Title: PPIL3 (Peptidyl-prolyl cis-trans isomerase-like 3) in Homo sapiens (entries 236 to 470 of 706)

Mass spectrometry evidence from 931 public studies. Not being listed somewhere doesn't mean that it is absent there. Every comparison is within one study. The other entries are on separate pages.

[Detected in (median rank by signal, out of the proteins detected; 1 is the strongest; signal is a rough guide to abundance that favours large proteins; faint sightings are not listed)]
* trophoblast stem cells | #2300 of 5200 (2 studies, 1800 to 2700)
* MKL-1 cells (Homo sapiens with Merkel cell polyomavirus) | #2000 of 3900 (1 study)
* RH36 cells | #2100 of 4300 (1 study)
* skeletal muscle | #1800 of 3200 (7 studies, 1500 to 3000)
* A2780 cells | #2500 of 6100 (4 studies, 1300 to 2900)
* OVCAR-8 cells | #2500 of 6300 (2 studies, 1300 to 3700)
* RD cells | #2800 of 7700 (2 studies, 2600 to 3000)
* H441 cells | #2800 of 7700 (2 studies, 2400 to 3200)
* DAOY cells | #2500 of 5900 (2 studies, 1700 to 3200)
* low-density neutrophils | #1800 of 3100 (1 study)
* U2OS cells | #2400 of 5400 (15 studies, middle half 2000 to 2800)
* MCF-7 cells | #2200 of 4600 (24 studies, middle half 1800 to 2600)
* urothelial tumoroids | #2000 of 3800 (1 study)
* ALL-SIL cells | #1900 of 3300 (1 study)
* HFF-1 cells (Homo sapiens with Monkeypox virus) | #1800 of 3000 (1 study)
* anterior lens capsule | #2400 of 5500 (1 study)
* mammary xenograft tumor (Homo sapiens with Mus musculus) | #2900 of 8100 (1 study)
* MRC-5 cells | #1900 of 3500 (1 study)
* regulatory T cells | #1800 of 3100 (1 study)
* jejunal mucosa | #2600 of 6400 (1 study)
* frontal lobe | #1800 of 3000 (1 study)
* pericytes (Homo sapiens with Human immunodeficiency virus 1 with Severe acute respiratory syndrome coronavirus 2) | #2600 of 6500 (1 study)
* HEK293 cells | #2700 of 7000 (34 studies, middle half 2300 to 3200)
* KM12 cells | #2700 of 6700 (1 study)
* MV4-11 cells | #2600 of 6300 (6 studies, 1900 to 4600)
* HFFF-TERT fibroblasts | #2700 of 6900 (2 studies, 2500 to 2900)
* myoblasts | #1900 of 3400 (1 study)
* neuroepithelial stem cells | #1900 of 3200 (1 study)
* aortic valve | #2000 of 3800 (1 study)
* HFFF-TERT fibroblasts (Homo sapiens with human cytomegalovirus) | #2800 of 7300 (1 study)
* KGN cells | #2100 of 4100 (3 studies, 1700 to 2500)
* A549 cells (Homo sapiens with Influenza B virus) | #2400 of 5300 (1 study)
* H4 cells | #2400 of 5100 (1 study)
* trophectoderm-like cells | #3100 of 8600 (1 study)
* left ventricle | #2300 of 5000 (5 studies, 1600 to 3700)
* T47D cells | #2300 of 4800 (7 studies, 890 to 3800)
* SUM159PT cells | #2500 of 5600 (5 studies, 2100 to 3500)
* Expi293F cells | #1900 of 3400 (1 study)
* T24 cells | #2500 of 5700 (3 studies, 810 to 2600)
* MEG-01 cells | #2800 of 7300 (2 studies, 2800 to 2900)
* prostate | #2300 of 4700 (2 studies, 1800 to 2800)
* esophagus | #2500 of 5800 (3 studies, 1200 to 3900)
* right atrium | #2400 of 5200 (2 studies, 2300 to 2600)
* ChiPS4 cells | #2100 of 3900 (1 study)
* bone marrow mesenchymal stem cells | #2500 of 5500 (2 studies, 980 to 4000)
* SK-BR-3 cells | #2500 of 5700 (2 studies, 1400 to 3600)
* intestinal organoid monolayers (Homo sapiens with microbial community) | #2700 of 6300 (1 study)
* dental pulp stem cells | #2200 of 4400 (1 study)
* breast tumor | #2300 of 4700 (4 studies, 2000 to 4300)
* nasal epithelium ALI culture | #2200 of 4300 (1 study)
* nasal epithelium ALI culture (Homo sapiens with Severe acute respiratory syndrome coronavirus 2) | #2200 of 4300 (1 study)
* SW480 cells | #2800 of 7200 (6 studies, 1900 to 3300)
* Patu-T cells | #1800 of 2800 (1 study)
* H4 neuroglioma cells | #2000 of 3500 (1 study)
* spleen | #1900 of 3200 (1 study)
* MDA-MB-231 cells | #2500 of 5600 (25 studies, middle half 2300 to 3500)
* T-REx-293 cells | #2800 of 7100 (2 studies, 2300 to 3400)
* keratinocytes | #2200 of 4300 (3 studies, 2100 to 2500)
* UT-7 cells | #2600 of 5900 (1 study)
* KARPAS-45 cells | #1900 of 3400 (1 study)
* PLB-985 cells | #2600 of 5900 (1 study)
* retinal pigment epithelium | #2800 of 7100 (1 study)
* myocardium | #1800 of 2800 (1 study)
* primary hepatocytes | #2500 of 5400 (2 studies, 2400 to 2600)
* NCI-H292 cells | #2600 of 6000 (1 study)
* glioblastoma tumor | #1900 of 3100 (1 study)
* epidermis of skin equivalent | #2000 of 3700 (1 study)
* melanoma tumor | #1800 of 2700 (1 study)
* ML-2 cells | #2600 of 5800 (1 study)
* cultured breast cell line | #2800 of 6900 (1 study)
* HFFF-TERT fibroblasts (Homo sapiens with Vaccinia virus) | #2800 of 6900 (2 studies, 2600 to 3100)
* colon organoids | #3000 of 7500 (1 study)
* A549 cells (Homo sapiens with Influenza A virus) | #2900 of 7100 (4 studies, 2200 to 4300)
* HEK293T cells (Homo sapiens with Severe acute respiratory syndrome coronavirus 2) | #2500 of 5200 (1 study)
* LGG275 astrocytoma cells | #2500 of 5300 (1 study)
* kidney organoids | #2200 of 4200 (1 study)
* iPS cells | #2100 of 3800 (4 studies, 1600 to 3800)
* synovial fibroblasts | #2700 of 6000 (1 study)
* transplanted colon organoids | #2400 of 4700 (1 study)
* glioblastoma cells | #2900 of 6800 (4 studies, 1600 to 4200)
* A375 cells | #2700 of 6100 (11 studies, middle half 2300 to 2800)
* blood neutrophils | #2200 of 4000 (7 studies, 1400 to 2900)
* pericytes | #2800 of 6500 (1 study)
* hippocampus | #2200 of 4100 (2 studies, 2000 to 2500)
* colon mucosa | #2500 of 4900 (1 study)
* Huh7 cells | #3000 of 7400 (9 studies, middle half 2500 to 3500)
* cerebral cortex | #2600 of 5500 (4 studies, 2100 to 3200)
* MM.1S cells | #2800 of 6400 (6 studies, 1500 to 3200)
* skeletal muscle myotubes | #2000 of 3300 (1 study)
* jejunal enteroids | #2900 of 6700 (1 study)
* N/TERT keratinocytes | #2400 of 4700 (1 study)
* myoblasts (Homo sapiens with Zika virus) | #2000 of 3300 (1 study)
* MIA PaCa-2 cells | #2700 of 6100 (8 studies, middle half 2600 to 3200)
* breast | #2900 of 6600 (2 studies, 2500 to 3200)
* SD-1 cells | #2700 of 5700 (1 study)
* NCI-H838 cells | #2000 of 3100 (1 study)
* 1321N1 cells | #3700 of 11000 (1 study)
* white matter | #2600 of 5200 (2 studies, 2100 to 3000)
* OE33 cells | #2400 of 4600 (2 studies, 1500 to 3300)
* OCI-AML3 cells | #2300 of 4300 (3 studies, 1700 to 3000)
* UM-UC-3 cells | #2600 of 5200 (1 study)
* SIG-M5 cells | #2700 of 5800 (1 study)
* A549 cells (Homo sapiens with Severe acute respiratory syndrome coronavirus 2) | #2400 of 4500 (3 studies, 2100 to 3700)
* left atrium | #2600 of 5300 (1 study)
* HGEK-16 gingival keratinocytes (Homo sapiens with Aggregatibacter actinomycetemcomitans) | #2100 of 3300 (1 study)
* olfactory bulb | #1900 of 2700 (1 study)
* HFFF2 cells | #2900 of 6700 (1 study)
* lung adenocarcinoma cells | #3000 of 7100 (2 studies, 2700 to 3300)
* HEK293 Flp-In cells | #3300 of 8400 (1 study)
* ERα-CALUX cells | #2500 of 4700 (1 study)
* diffuse intrinsic pontine glioma cells | #2200 of 3800 (1 study)
* ACHN cells | #2100 of 3400 (1 study)
* AML cells | #2800 of 5800 (4 studies, 1500 to 3400)
* hepatocyte spheroids | #2100 of 3400 (2 studies, 2100 to 2200)
* CD34+ bone marrow cells | #2300 of 4100 (1 study)
* Ewing sarcoma cells | #3100 of 7300 (1 study)
* liver | #2500 of 4900 (14 studies, middle half 2400 to 2800)
* dermal lymphatic endothelial cells | #2500 of 4600 (1 study)
* meibomian gland carcinoma cells | #2200 of 3800 (1 study)
* C3A cells | #2100 of 3400 (1 study)
* JSQ-3 cells | #2100 of 3300 (1 study)
* neural stem cells | #3300 of 8400 (2 studies, 3000 to 3700)
* monocyte-derived mature dendritic cells | #2300 of 3900 (1 study)
* HGEK-16 gingival keratinocytes (Homo sapiens with Aggregatibacter aphrophilus with Aggregatibacter actinomycetemcomitans) | #2100 of 3300 (1 study)
* HT-29 cells | #3200 of 7500 (5 studies, 1500 to 4600)
* K562 cells | #3000 of 6500 (18 studies, middle half 1900 to 3700)
* Calu-3 cells (Homo sapiens with Severe acute respiratory syndrome coronavirus 2) | #3100 of 7400 (3 studies, 2700 to 4300)
* iPSC-derived astrocytes (Homo sapiens with JC polyomavirus) | #3200 of 7600 (1 study)
* THP-1 cells (Homo sapiens with Semliki Forest virus) | #2600 of 4900 (1 study)
* hepatocyte-like cells | #2100 of 3300 (1 study)
* lung tumor | #3000 of 6600 (3 studies, 2300 to 3600)
* LS1034 cells | #3300 of 7900 (1 study)
* ileum | #2200 of 3500 (1 study)
* LPS141 cells | #3000 of 6600 (1 study)
* mesangial cells | #3000 of 6800 (1 study)
* LNCaP cells | #3000 of 6600 (3 studies, 870 to 3100)
* Panc 10.05 cells | #2700 of 5500 (1 study)
* HGEK-16 gingival keratinocytes (Homo sapiens with Aggregatibacter aphrophilus) | #2100 of 3300 (1 study)
* NCI-H1568 cells | #3100 of 7200 (1 study)
* dorsolateral prefrontal cortex | #2000 of 2800 (1 study)
* tumor pericytes | #2800 of 5600 (1 study)
* coronary artery endothelial cells | #2300 of 3900 (2 studies, 2000 to 2600)
* monocytes | #2300 of 3900 (1 study)
* fibroblasts (Homo sapiens with Murine respirovirus) | #3200 of 7300 (1 study)
* SKOV3-IP1 cells | #3000 of 6300 (1 study)
* RPTEC/TERT1 cells | #2400 of 4000 (1 study)
* fibroblasts (Homo sapiens with human cytomegalovirus) | #3000 of 6600 (1 study)
* LX-2 cells | #3200 of 7300 (2 studies, 3000 to 3400)
* PC-3 cells | #3000 of 6600 (6 studies, 2100 to 4400)
* KG-1 cells | #2900 of 6000 (1 study)
* ovarian tumor | #3200 of 7300 (3 studies, 2700 to 3800)
* acute myeloid leukemia cells | #2400 of 4300 (1 study)
* 293T cells | #3200 of 7600 (1 study)
* frontal cortex | #2800 of 5500 (2 studies, 2700 to 2800)
* OV231 cells | #3200 of 7200 (1 study)
* gastric cancer cell lines | #3200 of 7500 (1 study)
* SK-N-SH cells (Homo sapiens with West Nile virus) | #2100 of 3200 (1 study)
* SK-MEL-28 cells | #3900 of 11000 (1 study)
* VL-17A cells | #2900 of 6100 (1 study)
* P12-ICHIKAWA cells | #2200 of 3300 (1 study)
* LM2 cells | #3200 of 7400 (1 study)
* colon | #2500 of 4600 (4 studies, 2000 to 3800)
* urinary bladder | #2500 of 4600 (1 study)
* peripheral blood leukemia cells | #2800 of 5600 (3 studies, 2700 to 3600)
* 293T cells (Homo sapiens with Severe acute respiratory syndrome coronavirus 2) | #3300 of 7600 (1 study)
* HPNE cells | #2600 of 4900 (1 study)
* brown adipocytes | #2100 of 3100 (1 study)
* cultured cancer cells | #3400 of 8300 (1 study)
* Huh7 cells (Homo sapiens with Severe acute respiratory syndrome coronavirus 2) | #2900 of 5900 (2 studies, 1900 to 3900)
* RERF-LC-KJ cells | #2200 of 3300 (1 study)
* ovarian clear cell carcinoma cells | #3000 of 6100 (1 study)
* heart | #2500 of 4300 (2 studies, 2400 to 2600)
* SK-N-SH cells (Homo sapiens with Japanese encephalitis virus) | #2100 of 3200 (1 study)
* exocrine pancreas | #2900 of 5800 (2 studies, 1600 to 4200)
* TT cells | #3400 of 8100 (1 study)
* kidney | #2700 of 5200 (2 studies, 2400 to 3000)
* HBEC3-KT cells | #2600 of 4600 (1 study)
* SeAx cells | #2200 of 3500 (1 study)
* U-937 cells | #3000 of 6100 (4 studies, 920 to 3500)
* RC-K8 cells | #3400 of 7800 (1 study)
* U1 cells (Homo sapiens with Human immunodeficiency virus 1) | #3100 of 6400 (1 study)
* aortic endothelial cells | #3500 of 8600 (1 study)
* SET-2 cells | #2900 of 5900 (1 study)
* SNU-423 cells | #3100 of 6600 (1 study)
* OECM-1 cells | #3100 of 6700 (1 study)
* pluripotent stem cell-derived neurons | #2500 of 4100 (1 study)
* OCI-AML2 cells | #2800 of 5200 (2 studies, 2000 to 3600)
* SK-N-SH cells | #2200 of 3300 (1 study)
* CaOV3 cells | #2700 of 5000 (1 study)
* AC16 cells | #3100 of 6500 (2 studies, 3000 to 3200)
* head and neck squamous cell carcinoma tumor | #3700 of 9200 (1 study)
* liver endothelial cells | #3600 of 8400 (1 study)
* U-87 MG cells | #3300 of 7400 (3 studies, 1800 to 4800)
* DLD-1 cells | #2500 of 4200 (6 studies, 1200 to 3900)
* Ewing sarcoma xenograft tumors (Homo sapiens with Mus musculus) | #2900 of 5600 (1 study)
* brain endothelial cells | #3600 of 8500 (1 study)
* bronchial epithelial cells | #2600 of 4600 (2 studies, 2500 to 2800)
* iPSC-derived retinal pigment epithelium | #3400 of 7600 (1 study)
* BT-474 cells | #3000 of 5800 (4 studies, 2500 to 3900)
* honeycomb cyst airway | #2300 of 3500 (1 study)
* giant cell tumor of bone cells | #3300 of 7000 (1 study)
* HAP1 cells | #3300 of 7100 (8 studies, middle half 2800 to 3600)
* cancer cell lines | #3300 of 6900 (2 studies, 2300 to 4200)
* thoracic aorta | #3200 of 6800 (1 study)
* C-28/I2 cells | #2400 of 3800 (1 study)
* Caki-2 cells | #2300 of 3300 (1 study)
* pancreatic stroma | #2900 of 5300 (1 study)
* 22Rv1 cells | #2800 of 5200 (7 studies, 1900 to 3600)
* cardiac fibroblasts | #2500 of 3900 (1 study)
* nasal mucosa | #2500 of 4000 (1 study)
* U251 cells | #3200 of 6600 (2 studies, 2700 to 3700)
* OE19 cells | #2300 of 3200 (1 study)
* stratum corneum | #2400 of 3500 (1 study)
* PL-21 cells | #3000 of 5700 (1 study)
* cardiac endothelial cells | #3700 of 8400 (1 study)
* mature monocyte-derived dendritic cells (Homo sapiens with human herpesvirus 2) | #2500 of 3800 (1 study)
* KG-1a cells | #3100 of 6000 (1 study)
* Calu-3 cells | #3500 of 7400 (2 studies, 2600 to 4300)
* A673 cells | #3200 of 6300 (1 study)
* T2 cells | #2800 of 4700 (1 study)
* A549-ACE2 cells (Homo sapiens with Severe acute respiratory syndrome coronavirus 2) | #3000 of 5700 (3 studies, 2400 to 3500)
* SCaBER cells | #3000 of 5400 (1 study)
* SW480 and SW620 cells | #2400 of 3700 (1 study)
* lung endothelial cells | #3700 of 8500 (1 study)
* hepatocytes | #2600 of 4300 (2 studies, 2500 to 2800)
* Tig120 fibroblasts | #2400 of 3500 (1 study)
* substantia nigra | #2900 of 5000 (2 studies, 2800 to 2900)
* D283 Med cells | #4000 of 9600 (1 study)
* glioma stem cells | #3800 of 8500 (2 studies, 2600 to 4900)
* A549-ACE2 cells | #3100 of 5700 (3 studies, 2500 to 3700)
* pluripotent stem cells | #3100 of 5600 (1 study)
* KMS-34 cells | #2800 of 4700 (1 study)
* parietal cortex | #2500 of 3700 (1 study)
* bone marrow mesenchymal progenitor cells | #2400 of 3500 (1 study)
* liver spheroids | #3200 of 5900 (1 study)